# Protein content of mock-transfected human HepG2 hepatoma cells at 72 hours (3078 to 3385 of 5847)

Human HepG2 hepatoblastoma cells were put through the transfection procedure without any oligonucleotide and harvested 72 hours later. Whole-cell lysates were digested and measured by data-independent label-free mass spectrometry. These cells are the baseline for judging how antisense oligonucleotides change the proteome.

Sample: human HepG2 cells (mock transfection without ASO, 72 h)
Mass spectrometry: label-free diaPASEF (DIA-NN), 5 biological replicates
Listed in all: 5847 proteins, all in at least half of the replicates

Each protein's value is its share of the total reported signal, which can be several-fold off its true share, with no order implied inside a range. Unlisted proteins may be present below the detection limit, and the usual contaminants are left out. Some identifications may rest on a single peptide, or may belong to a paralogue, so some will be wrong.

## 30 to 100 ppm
Actin, cytoplasmic 2 (ACTG1); Disintegrin and metalloproteinase domain-containing protein 10 (ADAM10); Activity-dependent neuroprotector homeobox protein (ADNP); Angiotensinogen (AGT); Type-1 angiotensin II receptor-associated protein (AGTRAP); LIM domain-containing protein ajuba (AJUBA); Dolichyl-phosphate beta-glucosyltransferase (ALG5); Anaphase-promoting complex subunit 2 (ANAPC2); Anaphase-promoting complex subunit 4 (ANAPC4); Anaphase-promoting complex subunit 7 (ANAPC7); tRNA endonuclease ANKZF1 (ANKZF1); AP-1 complex subunit sigma-2 (AP1S2); AP-2 complex subunit sigma (AP2S1); AP-3 complex subunit mu-2 (AP3M2); Amyloid beta precursor like protein 2 (APLP2); Arfaptin-2 (ARFIP2); Rho guanine nucleotide exchange factor 10-like protein (ARHGEF10L); E3 ubiquitin-protein ligase ARIH1 (ARIH1); Armadillo repeat-containing protein 6 (ARMC6); Splicing regulator ARVCF (ARVCF); ATPase family AAA domain-containing protein 2 (ATAD2); Autophagy-related protein 16-1 (ATG16L1); Cysteine protease ATG4B (ATG4B); Autophagy protein 5 (ATG5); Autophagy-related protein 9A (ATG9A); Atlastin-3 (ATL3).
Serine-protein kinase ATM (ATM); V-type proton ATPase subunit D (ATP6V1D); BAR/IMD domain-containing adapter protein 2 (BAIAP2); Bargin (BARGIN); Pre-mRNA-splicing factor SPF27 (BCAS2); 2-oxoisovalerate dehydrogenase subunit alpha, mitochondrial (BCKDHA); 2-oxoisovalerate dehydrogenase subunit beta, mitochondrial (BCKDHB); D-beta-hydroxybutyrate dehydrogenase, mitochondrial (BDH1); Polycomb complex protein BMI-1 (BMI1); Protein BRICK1 (BRK1); TATA-binding protein-associated factor 172 (BTAF1); BUD13 homolog (BUD13); Complement C4-B (C4B); UPF0489 protein C5orf22 (C5orf22); UPF0598 protein C8orf82 (C8orf82); Calcium/calmodulin-dependent protein kinase type 1 (CAMK1); Caspase-2 (CASP2); Caspase-6 (CASP6); Coiled-coil domain-containing protein 25 (CCDC25); Mitochondrial potassium channel (CCDC51); Coiled-coil domain-containing protein 93 (CCDC93); Cell division cycle protein 27 homolog (CDC27); Cyclin-dependent kinase 2 (CDK2); CDKN2A-interacting protein (CDKN2AIP); CDKN2AIP N-terminal-like protein (CDKN2AIPNL); Centrosomal protein 43 (CEP43).
Chromosome alignment-maintaining phosphoprotein 1 (CHAMP1); MICOS complex subunit MIC25 (CHCHD6); Chromodomain-helicase-DNA-binding protein 1-like (CHD1L); Choline dehydrogenase, mitochondrial (CHDH); Charged multivesicular body protein 5 (CHMP5); Charged multivesicular body protein 6 (CHMP6); Chloride channel CLIC-like protein 1 (CLCC1); Calmegin (CLGN); Citramalyl-CoA lyase, mitochondrial (CLYBL); CCR4-NOT transcription complex subunit 7 (CNOT7); Conserved oligomeric Golgi complex subunit 3 (COG3); Conserved oligomeric Golgi complex subunit 6 (COG6); COMM domain-containing protein 9 (COMMD9); Cystatin-C (CST3); Transcriptional repressor CTCF (CTCF); Catenin alpha-1 (CTNNA1); Spliceosome-associated protein CWC15 homolog (CWC15); Cysteine-rich and transmembrane domain-containing protein 1 (CYSTM1); Lariat debranching enzyme (DBR1); DDB1- and CUL4-associated factor 1 (DCAF1); DDB1- and CUL4-associated factor 11 (DCAF11); DDB1- and CUL4-associated factor 8 (DCAF8); Putative hydrolase DDAH2 (DDAH2); Aromatic-L-amino-acid decarboxylase (DDC); ATP-dependent RNA helicase DDX55 (DDX55); Putative DENN domain-containing protein 10 B (DENND10P1).
DENN domain-containing protein 1A (DENND1A); Derlin-1 (DERL1); Dihydroorotate dehydrogenase (quinone), mitochondrial (DHODH); Pre-mRNA-splicing factor ATP-dependent RNA helicase DHX16 (DHX16); DnaJ homolog subfamily B member 12 (DNAJB12); DnaJ homolog subfamily C member 21 (DNAJC21); Dedicator of cytokinesis protein 7 (DOCK7); Dolichyldiphosphatase 1 (DOLPP1); Diphthine methyl ester synthase (DPH5); Dipeptidyl peptidase 9 (DPP9); Dynein light chain Tctex-type 1 (DYNLT1); ER degradation-enhancing alpha-mannosidase-like protein 3 (EDEM3); EH domain-containing protein 3 (EHD3); Eukaryotic translation initiation factor 4E type 2 (EIF4E2); Zinc phosphodiesterase ELAC protein 2 (ELAC2); ER membrane protein complex subunit 8 (EMC8); Endoplasmic reticulum aminopeptidase 2 (ERAP2); DNA excision repair protein ERCC-5 (ERCC5); Extended synaptotagmin-2 (ESYT2); Exocyst complex component 7 (EXOC7); Exosome complex component RRP41 (EXOSC4); Exosome complex component MTR3 (EXOSC6); Acyl-CoA (8-3)-desaturase (FADS1); FAS-associated factor 1 (FAF1); Protein FAM50A (FAM50A); Protocadherin Fat 1 (FAT1).
F-box/LRR-repeat protein 18 (FBXL18); IgG receptor FcRn large subunit p51 (FCGRT); Adrenodoxin, mitochondrial (FDX1); Tyrosine-protein kinase Fer (FER); Formin-like protein 3 (FMNL3); Protein FRG1 (FRG1); Ferritin light chain (FTL); GA-binding protein alpha chain (GABPA); Glutamine amidotransferase-like class 1 domain-containing protein 1 (GATD1); Gem-associated protein 4 (GEMIN4); Vitamin K-dependent gamma-carboxylase (GGCX); DNA replication complex GINS protein PSF2 (GINS2); DNA replication complex GINS protein PSF3 (GINS3); Guanine nucleotide-binding protein G(q) subunit alpha (GNAQ); Golgin subfamily A member 3 (GOLGA3); Golgi SNAP receptor complex member 2 (GOSR2); GPI-anchor transamidase component GPAA1 (GPAA1); G-patch domain and KOW motifs-containing protein (GPKOW); Protein GPR107 (GPR107); GRIP1-associated protein 1 (GRIPAP1); Gasdermin-E (GSDME); Glycogen synthase kinase-3 beta (GSK3B); GSK3B-interacting protein (GSKIP); General transcription factor 3C polypeptide 2 (GTF3C2); GTP-binding protein 1 (GTPBP1); HAUS augmin-like complex subunit 6 (HAUS6).
HCLS1-associated protein X-1 (HAX1); Protein deacetylase HDAC6 (HDAC6); 5'-deoxynucleotidase HDDC2 (HDDC2); HEAT repeat-containing protein 5A (HEATR5A); Adenosine 5'-monophosphoramidase HINT3 (HINT3); Isocitrate dehydrogenase [NAD] subunit gamma, mitochondrial (IDH3G); Gamma-interferon-inducible lysosomal thiol reductase (IFI30); Interleukin-1 receptor accessory protein (IL1RAP); Inositol polyphosphate 1-phosphatase (INPP1); Phosphatidylinositol 3,4,5-trisphosphate 5-phosphatase 1 (INPP5D); Integrator complex subunit 6 (INTS6); Iron-sulfur cluster assembly 2 homolog, mitochondrial (ISCA2); Integrin alpha-1 (ITGA1); Integrin alpha-6 (ITGA6); Integrin alpha-V (ITGAV); Integrin beta-2 (ITGB2); ER lumen protein-retaining receptor 1 (KDELR1); Dyslexia-associated protein KIAA0319-like protein (KIAA0319L); Kinesin light chain 2 (KLC2); Kelch-like protein 14 (KLHL14); Serine beta-lactamase-like protein LACTB, mitochondrial (LACTB); La-related protein 4 (LARP4); La-related protein 4B (LARP4B); Leucine carboxyl methyltransferase 1 (LCMT1); Amine oxidase [flavin-containing] B (MAOB); Dual specificity mitogen-activated protein kinase kinase 6 (MAP2K6).
Mitogen-activated protein kinase 9 (MAPK9); Mediator of RNA polymerase II transcription subunit 30 (MED30); rRNA methyltransferase 3, mitochondrial (MRM3); Large ribosomal subunit protein bL34m (MRPL34); Large ribosomal subunit protein bL35m (MRPL35); Large ribosomal subunit protein mL55 (MRPL55); Large ribosomal subunit protein mL65 (MRPS30); Ribosome-recycling factor, mitochondrial (MRRF); Magnesium transporter MRS2 homolog, mitochondrial (MRS2); NADH-ubiquinone oxidoreductase chain 3 (MT-ND3); NADH-ubiquinone oxidoreductase chain 6 (MT-ND6); Myotubularin-related protein 12 (MTMR12); Poly(A) RNA polymerase, mitochondrial (MTPAP); Major vault protein (MVP); Alpha-N-acetylgalactosaminidase (NAGA); Asparaginyl-tRNA synthetase (NARS2); Condensin complex subunit 1 (NCAPD2); SH2/SH3 adapter protein NCK1 (NCK1); Negative elongation factor A (NELFA); Nestin (NES); NF-kappa-B-repressing factor (NKRF); Nucleolar protein 4-like (NOL4L); H/ACA ribonucleoprotein complex subunit 3 (NOP10); Ribosome biogenesis protein NOP53 (NOP53); Acyl-coenzyme A diphosphatase NUDT19 (NUDT19); Diphosphoinositol polyphosphate phosphohydrolase NUDT4B (NUDT4B).
ADP-ribose pyrophosphatase, mitochondrial (NUDT9); FMR1-interacting protein NUFIP2 (NUFIP2); Nuclear pore complex protein Nup50 (NUP50); Nucleoporin p58/p45 (NUP58); Occludin (OCLN); Dynamin-like GTPase OPA1, mitochondrial (OPA1); Protein PALS2 (PALS2); PRKC apoptosis WT1 regulator protein (PAWR); PCI domain-containing protein 2 (PCID2); Pericentrin (PCNT); Pyruvate dehydrogenase phosphatase regulatory subunit, mitochondrial (PDPR); 6-phosphofructo-2-kinase/fructose-2,6-bisphosphatase 4 (PFKFB4); PHD finger protein 23 (PHF23); Phosphatidylinositol-binding clathrin assembly protein (PICALM); Peptidyl-prolyl cis-trans isomerase NIMA-interacting 1 (PIN1); Serine/threonine-protein kinase N2 (PKN2); 1-phosphatidylinositol 4,5-bisphosphate phosphodiesterase beta-3 (PLCB3); DNA polymerase subunit gamma-2 (POLG2); DNA-directed RNA polymerase I subunit RPA1 (POLR1A); DNA-directed RNA polymerase II subunit RPB1 (POLR2A); DNA-directed RNA polymerase III subunit RPC1 (POLR3A); DNA-directed RNA polymerase III subunit RPC6 (POLR3F); Ribonucleases P/MRP protein subunit POP1 (POP1); POTE ankyrin domain family member I (POTEI); Protein phosphatase 1F (PPM1F); Protein phosphatase inhibitor 2 (PPP1R2).
Calcineurin subunit B type 1 (PPP3R1); Serine/threonine-protein phosphatase 4 regulatory subunit 1 (PPP4R1); Protein arginine N-methyltransferase 6 (PRMT6); Prospero homeobox protein 1 (PROX1); Pre-mRNA-splicing factor 38B (PRPF38B); Ribose-phosphate pyrophosphokinase 2 (PRPS2); Phosphoribosyl pyrophosphate synthase-associated protein 2 (PRPSAP2); Trypsin-3 (PRSS3); Proteasome activator complex subunit 4 (PSME4); Focal adhesion kinase 1 (PTK2); Receptor-type tyrosine-protein phosphatase alpha (PTPRA); Peptidyl-tRNA hydrolase (PTRH1); tRNA pseudouridine synthase Pus10 (PUS10); Queuine tRNA-ribosyltransferase catalytic subunit 1 (QTRT1); Ras-related protein Rab-31 (RAB31); GEL complex subunit OPTI (RAB5IF); Rab GTPase-binding effector protein 2 (RABEP2); RAF proto-oncogene serine/threonine-protein kinase (RAF1); Ras-related protein Rap-2b (RAP2B); RNA-binding protein 26 (RBM26); RNA-binding protein 4 (RBM4); RNA-binding protein 42 (RBM42); RNA-binding protein 5 (RBM5); RNA-binding motif, single-stranded-interacting protein 1 (RBMS1); Reticulophagy regulator 3 (RETREG3); Serine/threonine-protein kinase RIO1 (RIOK1).
E3 ubiquitin-protein ligase RNF31 (RNF31); Ribosomal protein S6 kinase beta-2 (RPS6KB2); Regulatory-associated protein of mTOR (RPTOR); SAP30-binding protein (SAP30BP); Secretory carrier-associated membrane protein 2 (SCAMP2); Retinoid-inducible serine carboxypeptidase (SCPEP1); Stromal cell-derived factor 2 (SDF2); Nucleoporin SEH1 (SEH1L); Protein sel-1 homolog 1 (SEL1L); Septin-10 (SEPTIN10); Septin-6 (SEPTIN6); Alpha-1-antichymotrypsin (SERPINA3); SH3 domain-binding glutamic acid-rich-like protein 3 (SH3BGRL3); Superkiller complex protein 2 (SKIC2); Superkiller complex protein 3 (SKIC3); Solute carrier family 12 member 6 (SLC12A6); Sodium-coupled neutral amino acid symporter 1 (SLC38A1); Ribosome biogenesis protein SLX9 homolog (SLX9); Stromal membrane-associated protein 1 (SMAP1); SWI/SNF-related matrix-associated actin-dependent regulator of chromatin subfamily D member 2 (SMARCD2); Structural maintenance of chromosomes protein 5 (SMC5); Sphingomyelin phosphodiesterase 4 (SMPD4); Sorting nexin-4 (SNX4); Protein spinster homolog 1 (SPNS1); 28S rRNA (uridine-N(3))-methyltransferase (SPOUT1); Serine palmitoyltransferase 1 (SPTLC1).
Signal transducing adapter molecule 1 (STAM); Signal transducing adapter molecule 2 (STAM2); Metalloreductase STEAP3 (STEAP3); Striatin (STRN); Syntaxin-17 (STX17); Syntaxin-5 (STX5); Sulfotransferase 1C4 (SULT1C4); Sulfite oxidase, mitochondrial (SUOX); Switch-associated protein 70 (SWAP70); Transcription initiation factor TFIID subunit 12 (TAF12); Transcription elongation factor A protein 3 (TCEA3); Testin (TES); Trans-Golgi network integral membrane protein 2 (TGOLN2); THO complex subunit 1 (THOC1); Serine/threonine-protein kinase tousled-like 2 (TLK2); Tropomodulin-3 (TMOD3); Target of EGR1 protein 1 (TOE1); Torsin-1A (TOR1A); Trafficking protein particle complex subunit 4 (TRAPPC4); Transcription intermediary factor 1-alpha (TRIM24); E3 ubiquitin-protein ligase TRIP12 (TRIP12); tRNA (guanine(26)-N(2))-dimethyltransferase (TRMT1); tRNA (adenine(58)-N(1))-methyltransferase non-catalytic subunit TRM6 (TRMT6); Transformation/transcription domain-associated protein (TRRAP); Tetraspanin-14 (TSPAN14); Tetratricopeptide repeat protein 9C (TTC9C).
Protein tweety homolog 3 (TTYH3); Gamma-tubulin complex component 3 (TUBGCP3); Ubiquitin-conjugating enzyme E2 D1 (UBE2D1); Upstream-binding protein 1 (UBP1); E3 ubiquitin-protein ligase UBR5 (UBR5); Ubiquitin carboxyl-terminal hydrolase 24 (USP24); Ubiquitin carboxyl-terminal hydrolase 46 (USP46); Vesicle-associated membrane protein 3 (VAMP3); Vesicle-associated membrane protein 7 (VAMP7); Vacuolar protein sorting-associated protein 33B (VPS33B); Tryptophan--tRNA ligase, mitochondrial (WARS2); WD repeat-containing protein 26 (WDR26); WD repeat-containing protein 55 (WDR55); tRNA (34-2'-O)-methyltransferase regulator WDR6 (WDR6); WD repeat-containing protein 82 (WDR82); Pre-mRNA-splicing factor SYF1 (XAB2); Xyloside xylosyltransferase 1 (XXYLT1); Zinc finger CCCH domain-containing protein 7B (ZC3H7B); Zinc finger C3HC-type protein 1 (ZC3HC1); Zinc finger protein 516 (ZNF516); Cytoplasmic 60S subunit biogenesis factor ZNF622 (ZNF622); Zinc finger Ran-binding domain-containing protein 2 (ZRANB2).